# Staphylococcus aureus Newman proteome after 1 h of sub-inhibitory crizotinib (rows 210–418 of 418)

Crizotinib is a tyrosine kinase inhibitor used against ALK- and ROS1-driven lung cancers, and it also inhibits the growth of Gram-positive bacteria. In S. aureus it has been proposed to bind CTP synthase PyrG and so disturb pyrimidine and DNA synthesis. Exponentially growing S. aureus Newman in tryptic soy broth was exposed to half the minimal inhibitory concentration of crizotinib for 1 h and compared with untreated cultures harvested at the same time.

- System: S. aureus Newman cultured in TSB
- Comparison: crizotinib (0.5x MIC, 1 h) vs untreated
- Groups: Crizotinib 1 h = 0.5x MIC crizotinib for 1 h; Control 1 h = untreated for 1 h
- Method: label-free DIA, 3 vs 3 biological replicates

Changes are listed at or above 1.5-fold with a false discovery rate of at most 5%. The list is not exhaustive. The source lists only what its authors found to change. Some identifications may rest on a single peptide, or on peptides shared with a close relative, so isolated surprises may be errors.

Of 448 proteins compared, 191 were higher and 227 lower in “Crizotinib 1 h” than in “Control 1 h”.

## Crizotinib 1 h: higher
- NWMN_2033 (Acetyltransferase, GNAT family protein) [A0A0H3K9N4]  1.9x
- NWMN_0860 (Uncharacterized protein) [A0A0H3K7T7]  1.9x
- NWMN_0854 (3-oxoacyl-[acyl-carrier-protein] synthase 2) [A0A0H3KBU2]  1.9x
- NWMN_2365 (Uncharacterized protein) [A0A0H3KAE6]  1.9x
- NWMN_0116 (Uncharacterized protein) [A0A0H3KDH0]  1.9x
- NWMN_1885 (Uncharacterized protein) [A0A0H3K9H7]  1.9x
- rpmJ (Large ribosomal subunit protein bL36) [A6QJ69]  1.9x
- NWMN_1263 (Aconitate hydratase) [A0A0H3K8F4]  1.9x
- NWMN_0485 (UvrB/UvrC motif domain protein) [A0A0H3K763]  1.9x
- NWMN_0326 (MarR family regulatory protein) [A0A0H3K662]  1.9x
- alsS (Alpha-acetolactate synthase) [A0A0H3KI69]  1.9x
- NWMN_0239 (Uncharacterized protein) [A0A0H3K5Y2]  1.8x
- NWMN_2030 (Uncharacterized protein) [A0A0H3KI05]  1.8x
- NWMN_1740 (DNA-binding response regulator) [A0A0H3K994]  1.8x
- phoU (Phosphate-specific transport system accessory protein PhoU) [A0A0H3K808]  1.8x
- atl (Bifunctional autolysin) [A0A0H3K7X7]  1.8x
- sepA (Multidrug resistance efflux pump SepA) [A6QJ09]  1.8x
- NWMN_2584 (Uncharacterized protein) [A0A0H3KAS3]  1.8x
- oppC (Oligopeptide ABC transporter, permease protein) [A0A0H3K733]  1.8x
- NWMN_2165 (MarR family regulatory protein) [A0A0H3KI92]  1.8x
- NWMN_0587 (Uncharacterized protein) [A0A0H3K7A9]  1.8x
- dltB (Teichoic acid D-alanyltransferase) [A0A0H3KFB2]  1.8x
- NWMN_0536 (Putative proline/betaine transporter) [A0A0H3KEN3]  1.8x
- aldA (Putative aldehyde dehydrogenase AldA) [A0A0H3K677]  1.8x
- dtd (D-aminoacyl-tRNA deacylase) [A6QHH5]  1.8x
- glpD (Glycerol-3-phosphate dehydrogenase) [A0A0H3K8B9]  1.8x
- capB (non-specific protein-tyrosine kinase) [A0A0H3K5M2]  1.7x
- NWMN_0534 (Uncharacterized protein) [A0A0H3KB62]  1.7x
- hrcA (Heat-inducible transcription repressor HrcA) [A6QHC5]  1.7x
- NWMN_0300 (Uncharacterized protein) [A0A0H3KE67]  1.7x
- nrdD (Anaerobic ribonucleoside-triphosphate reductase) [A0A0H3KJ34]  1.7x
- NWMN_0429 (N-acetylmuramoyl-L-alanine amidase aaa) [A0A0H3KAZ4]  1.7x
- NWMN_2091 (Uncharacterized protein) [A0A0H3KI57]  1.7x
- ctsR (Transcriptional regulator CtsR) [A0A0H3KB35]  1.7x
- NWMN_2460 (Aminotransferase) [A0A0H3KF73]  1.7x
- NWMN_0341 (Uncharacterized protein) [A0A0H3K672]  1.7x
- proC (Pyrroline-5-carboxylate reductase) [A0A0H3K8N1]  1.7x
- crtN (4,4'-diapophytoene desaturase (4,4'-diaponeurosporene-forming)) [O07855]  1.7x
- dinG (3'-5' exonuclease DinG) [A0A0H3K8N3]  1.7x
- cap5A (Capsular polysaccharide type 5 biosynthesis protein cap5A) [P95695]  1.7x
- sarA (Transcriptional regulator SarA) [A6QES8]  1.6x
- NWMN_0506 (RNA-binding protein NWMN_0506) [A6QEJ6]  1.6x
- NWMN_0434 (Uncharacterized protein) [A0A0H3KAZ9]  1.6x
- NWMN_1026 (Uncharacterized protein) [A0A0H3K836]  1.6x
- acyP (Acylphosphatase) [A6QGV5]  1.6x
- NWMN_0284 (dUTPase) [A0A0H3K6Q8]  1.6x
- NWMN_1357 (UPF0398 protein NWMN_1357) [A6QGZ7]  1.6x
- NWMN_2070 (Uncharacterized protein) [A0A0H3K9V3]  1.6x
- NWMN_0797 (DUF1027 domain-containing protein) [A0A0H3K7Q7]  1.6x
- dnaD (DNA replication protein DnaD) [A0A0H3K865]  1.6x
- NWMN_2282 (Pyridoxamine 5'-phosphate oxidase N-terminal domain-containing protein) [A0A0H3KET0]  1.6x
- NWMN_2026 (Aldehyde dehydrogenase) [A0A0H3K9N0]  1.6x
- vraA (Putative long chain fatty acid-CoA ligase VraA) [A0A0H3K773]  1.6x
- NWMN_0271 (Uncharacterized protein) [A0A0H3K9E4]  1.6x
- NWMN_0251 (Putative hemin import ATP-binding protein HrtA) [A0A0H3KAF4]  1.6x
- purM (Phosphoribosylformylglycinamidine cyclo-ligase) [A6QFS9]  1.6x
- guaC (GMP reductase) [A6QGN9]  1.6x
- NWMN_0028 (Metallo-beta-lactamase superfamily protein) [A0A0H3K9V0]  1.6x
- glcT (Protein GlcT) [A6QGR0]  1.6x
- NWMN_1988 (Cell division protein) [A0A0H3K9L0]  1.6x
- NWMN_0778 (Toprim domain-containing protein) [A0A0H3K7N5]  1.6x
- fhuB (Probable heme-iron transport system permease protein IsdF) [A0A0H3K7E4]  1.6x
- NWMN_0268 (Phage anti-repressor protein) [A0A0H3KAH5]  1.6x
- fabH (Beta-ketoacyl-[acyl-carrier-protein] synthase III) [A6QFJ3]  1.6x
- NWMN_0731 (TPR domain protein) [A0A0H3K6S9]  1.6x
- NWMN_1331 (Acetyltransferase, GNAT family protein) [A0A0H3KGF0]  1.6x
- NWMN_1362 (YpoC-like domain-containing protein) [A0A0H3K8K3]  1.6x
- NWMN_0641 (Uncharacterized protein) [A0A0H3KEX5]  1.6x
- NWMN_2441 (Transcriptional regulator LysR family protein) [A0A0H3KAH7]  1.5x
- NWMN_1516 (UPF0473 protein NWMN_1516) [A6QHF6]  1.5x
- femB (Methicillin resistance expression factor FemB) [A0A0H3K8J6]  1.5x
- spsB (Signal peptidase I) [A0A0H3KFC9]  1.5x
- NWMN_2229 (Oxidoreductase, short chain dehydrogenase/reductase family protein) [A0A0H3KEP6]  1.5x
- NWMN_2164 (Glyoxalase-like domain-containing protein) [A0A0H3K9Z4]  1.5x
- hemA (Glutamyl-tRNA reductase) [A6QHK6]  1.5x
- sdrC (Serine-aspartate repeat-containing protein C) [O86487]  1.5x
- NWMN_2037 (Peptidase M20 domain-containing protein 2) [A0A0H3KI11]  1.5x
- mcsB (Protein-arginine kinase) [A0A0H3KEK5]  1.5x
- NWMN_1097 (Purine nucleoside phosphorylase) [A0A0H3K7N4]  1.5x
- NWMN_0696 (Di-/tripeptide ABC transporter) [A0A0H3KBH8]  1.5x
- NWMN_0984 (Uncharacterized protein) [A0A0H3KFR4]  1.5x
- addB (ATP-dependent helicase/deoxyribonuclease subunit B) [A6QFH7]  1.5x
- NWMN_0309 (Phage N-acetylglucosamidase) [A0A0H3K6T6]  1.5x
- NWMN_1600 (Universal stress protein family protein) [A0A0H3K8R0]  1.5x
- glpP (Glycerol uptake operon antiterminator regulatory protein) [A0A0H3K8F7]  1.5x
- NWMN_1602 (Proline dipeptidase homolog) [A0A0H3K8Z3]  1.5x

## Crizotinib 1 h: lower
- pdxS (Pyridoxal 5'-phosphate synthase subunit PdxS) [A6QEH1]  1.9x
- deoC (Deoxyribose-phosphate aldolase) [A0A0H3KE62]  1.9x
- NWMN_2186 (Acyl-CoA dehydrogenase-related protein) [A0A0H3KA00]  1.9x
- NWMN_1856 (Isochorismatase family protein) [A0A0H3K9A7]  1.9x
- dra (Deoxyribose-phosphate aldolase) [A0A0H3K6B0]  1.9x
- NWMN_1921 (Phage cI-like repressor) [A0A0H3KDZ7]  1.9x
- NWMN_1074 (DNA-binding protein) [A0A0H3K856]  1.9x
- NWMN_1430 (Uncharacterized protein) [A0A0H3KGP0]  1.9x
- esaA (Type VII secretion system accessory factor EsaA) [P0C049]  1.9x
- NWMN_2279 (protein-N(pi)-phosphohistidine--sucrose phosphotransferase) [A0A0H3KIJ0]  1.9x
- NWMN_0560 (Uncharacterized protein) [A0A0H3K6I5]  1.9x
- sdhA (L-serine dehydratase) [A0A0H3KAG9]  1.9x
- tatA (Sec-independent protein translocase protein TatA) [A0A0H3KEA4]  1.9x
- frr (Ribosome-recycling factor) [A6QGF9]  1.9x
- essC (Type VII secretion system protein EssC) [P0C048]  1.9x
- NWMN_1739 (Uncharacterized protein) [A0A0H3KDJ8]  1.9x
- NWMN_0049 (PhoU domain-containing protein) [A0A0H3K9X3]  1.9x
- NWMN_0237 (Uncharacterized protein) [A0A0H3K6M1]  1.8x
- NWMN_2044 (Thiol-disulphide oxidoreductase, DCC family protein) [A0A0H3K9P4]  1.8x
- dabA (Probable inorganic carbon transporter subunit DabA) [A6QEA9]  1.8x
- argR (Arginine repressor) [A6QH66]  1.8x
- arcC (Carbamate kinase) [A0A0H3KAT3]  1.8x
- NWMN_1370 (MazG nucleotide pyrophosphohydrolase) [A0A0H3KGI2]  1.8x
- modA (Molybdenum ABC transporter, periplasmic molybdate-binding protein) [A0A0H3K9Z9]  1.8x
- NWMN_0704 (ABC transporter ATP-binding protein) [A0A0H3K7K5]  1.8x
- lipA (Lipoyl synthase) [A6QFD6]  1.8x
- NWMN_0639 (DUF985 domain-containing protein) [A0A0H3KBE4]  1.8x
- fmtC (Phosphatidylglycerol lysyltransferase) [A0A0H3K7Y6]  1.8x
- pdp (Pyrimidine-nucleoside phosphorylase) [A0A0H3K9S0]  1.8x
- NWMN_0666 (Cys-tRNA(Pro)/Cys-tRNA(Cys) deacylase) [A0A0H3KBF9]  1.8x
- purK (N5-carboxyaminoimidazole ribonucleotide synthase) [A0A0H3KFM7]  1.8x
- NWMN_2311 (Amino acid ABC transporter, ATP-binding protein) [A0A0H3KAA1]  1.8x
- NWMN_1989 (Uncharacterized protein) [A0A0H3K9P7]  1.8x
- rpsN (Small ribosomal subunit protein uS14A) [A6QGN8]  1.8x
- NWMN_1237 (Uncharacterized protein) [A0A0H3K7W8]  1.7x
- pfkA (ATP-dependent 6-phosphofructokinase) [A6QHN3]  1.7x
- NWMN_1848 (Uncharacterized protein) [A0A0H3KHK4]  1.7x
- hsdR (Type I restriction enzyme endonuclease subunit) [A0A0H3K5Q7]  1.7x
- NWMN_0287 (Uncharacterized protein) [A0A0H3K6S2]  1.7x
- NWMN_2606 (Uncharacterized protein) [A0A0H3KAU2]  1.7x
- sarS (HTH-type transcriptional regulator SarS) [A6QD96]  1.7x
- ppi (Peptidyl-prolyl cis-trans isomerase) [A0A0H3K705]  1.7x
- NWMN_2245 (Putative 3-methyladenine DNA glycosylase) [A6QJI5]  1.7x
- ackA (Acetate kinase) [A6QHP5]  1.7x
- NWMN_2306 (Zn-binding lipoprotein adcA-like protein) [A0A0H3KA96]  1.7x
- NWMN_2239 (Aldose 1-epimerase) [A0A0H3KIG5]  1.7x
- asnS (Asparagine--tRNA ligase) [A6QH05]  1.7x
- NWMN_1678 (Oxidoreductase) [A0A0H3KH77]  1.7x
- eno (Enolase) [A6QF85]  1.7x
- NWMN_0369 (Uncharacterized protein) [A0A0H3K690]  1.7x
- NWMN_2223 (Uncharacterized protein) [A0A0H3KA32]  1.7x
- NWMN_0705 (Ferrichrome ABC transporter lipoprotein) [A0A0H3KF36]  1.7x
- NWMN_1922 (Phage exonuclease) [A0A0H3K9M8]  1.7x
- miaB (tRNA-2-methylthio-N(6)-dimethylallyladenosine synthase) [A6QGJ1]  1.7x
- nadC (Nicotinate phosphoribosyltransferase) [A0A0H3K9A0]  1.7x
- NWMN_0123 (Putative long chain fatty acid-CoA ligase VraA) [A0A0H3K687]  1.7x
- NWMN_2217 (Phosphosugar-binding transcriptional regulator RpiR family protein) [A0A0H3KA41]  1.7x
- rpsU (Small ribosomal subunit protein bS21) [A6QHB8]  1.7x
- fbaA (Fructose-bisphosphate aldolase) [A0A0H3K9T2]  1.7x
- NWMN_0583 (Uncharacterized protein) [A0A0H3KB96]  1.7x
- NWMN_1255 (UPF0154 protein NWMN_1255) [A0A0H3K8F0]  1.7x
- isdA (Iron-regulated surface determinant protein A) [A6QG31]  1.7x
- glnA (Glutamine synthetase) [A0A0H3K7V5]  1.7x
- NWMN_2075 (Uncharacterized protein) [A0A0H3K9V7]  1.7x
- aspS (Aspartate--tRNA ligase) [A6QHH2]  1.6x
- NWMN_1233 (histidine kinase) [A0A0H3K8H5]  1.6x
- NWMN_0753 (DUF5067 domain-containing protein) [A0A0H3K6U8]  1.6x
- agrA (Staphylococcal accessory gene regulator A) [A0A0H3KHU9]  1.6x
- NWMN_1072 (Uncharacterized protein) [A0A0H3K890]  1.6x
- NWMN_1324 (Uncharacterized protein) [A0A0H3KGE4]  1.6x
- NWMN_2522 (Putative hemin import ATP-binding protein HrtA) [A0A0H3KAM6]  1.6x
- pflB (Formate acetyltransferase) [A0A0H3K6G9]  1.6x
- rsmH (Ribosomal RNA small subunit methyltransferase H) [A6QG79]  1.6x
- atpD (ATP synthase subunit beta) [A6QIU7]  1.6x
- plsY (Glycerol-3-phosphate acyltransferase) [A6QGQ6]  1.6x
- NWMN_0676 (Uncharacterized protein) [A0A0H3K6Q3]  1.6x
- recN (DNA repair protein RecN) [A0A0H3KCW4]  1.6x
- NWMN_0950 (Phosphoenolpyruvate-protein phosphotransferase) [A0A0H3K822]  1.6x
- NWMN_2523 (histidine kinase) [A0A0H3KFB3]  1.6x
- accB (Biotin carboxyl carrier protein of acetyl-CoA carboxylase) [A0A0H3K8R5]  1.6x
- folC (Dihydrofolate synthase/folylpolyglutamate synthase) [A0A0H3KD82]  1.6x
- lpdA (Dihydrolipoyl dehydrogenase) [A0A0H3K8R2]  1.6x
- prmC (Release factor glutamine methyltransferase) [A0A0H3KE45]  1.6x
- sdhB (L-serine deaminase) [A0A0H3KF51]  1.6x
- NWMN_1978 (YdbS-like PH domain-containing protein) [A0A0H3KHX0]  1.6x
- coa (Coagulase) [A0A0H3KA75]  1.6x
- leuS (Leucine--tRNA ligase) [A6QHU1]  1.6x
- NWMN_1863 (DUF4097 domain-containing protein) [A0A0H3KDV2]  1.6x
- NWMN_1219 (Uncharacterized protein) [A0A0H3KCI3]  1.6x
- NWMN_1341 (Uncharacterized protein) [A0A0H3KCR3]  1.6x
- pheS (Phenylalanine--tRNA ligase alpha subunit) [A6QG39]  1.6x
- tagA (N-acetylglucosaminyldiphosphoundecaprenol N-acetyl-beta-D-mannosaminyltransferase) [A0A0H3KBB2]  1.6x
- NWMN_0800 (Acid sugar phosphatase) [A0A0H3K7Q5]  1.6x
- NWMN_1667 (Mannosyl-glycoprotein endo-beta-N-acetylglucosamidase) [A0A0H3KH72]  1.6x
- alaS (Alanine--tRNA ligase) [A6QHF9]  1.6x
- prfC (Peptide chain release factor 3) [A6QFN0]  1.6x
- dnaA (Chromosomal replication initiator protein DnaA) [A6QD41]  1.6x
- NWMN_0878 (RNA pseudouridylate synthase) [A0A0H3K7U7]  1.5x
- dapA (4-hydroxy-tetrahydrodipicolinate synthase) [A6QGU6]  1.5x
- prfA (Peptide chain release factor 1) [A6QIW2]  1.5x
- NWMN_0458 (Putative 4-diphosphocytidyl-2-C-methyl-D-erythritol kinase) [A6QEE8]  1.5x
- NWMN_0267 (Uncharacterized protein) [A0A0H3K6P7]  1.5x
- panD (Aspartate 1-decarboxylase) [A6QK84]  1.5x
- miaA (tRNA dimethylallyltransferase) [A6QGK1]  1.5x
- NWMN_0495 (Uncharacterized protein) [A0A0H3K6F9]  1.5x
- nadD (Probable nicotinate-nucleotide adenylyltransferase) [A6QHD6]  1.5x
- cysE (Serine acetyltransferase) [A0A0H3K767]  1.5x
- treP (PTS system, trehalose-specific IIBC component) [A0A0H3K728]  1.5x
- NWMN_1917 (Uncharacterized protein) [A0A0H3K9M5]  1.5x
- pyrC (Dihydroorotase) [A0A0H3K7P6]  1.5x
- mobB (Molybdopterin-guanine dinucleotide biosynthesis protein B) [A0A0H3KI96]  1.5x
- hemB (Delta-aminolevulinic acid dehydratase) [A0A0H3K8N7]  1.5x
- NWMN_2524 (DNA-binding response regulator) [A0A0H3KAS8]  1.5x
- NWMN_1871 (Aspartate transaminase) [A0A0H3K9C1]  1.5x
- NWMN_1152 (Uncharacterized protein) [A0A0H3K8D5]  1.5x
- NWMN_1423 (2-oxoisovalerate dehydrogenase subunit alpha) [A0A0H3K8A9]  1.5x
- queG (Epoxyqueuosine reductase) [A0A0H3K983]  1.5x
- NWMN_1861 (Uncharacterized protein) [A0A0H3K9B0]  1.5x
- mvaS (3-hydroxy-3-methylglutaryl coenzyme A synthase) [A0A0H3KAI2]  1.5x
- NWMN_2202 (Uncharacterized protein) [A0A0H3KA25]  1.5x
- NWMN_1438 (Uncharacterized protein) [A0A0H3K8R8]  1.5x
- purA (Adenylosuccinate synthetase) [A0A0H3K656]  1.5x
- hemC (Porphobilinogen deaminase) [A6QHK4]  1.5x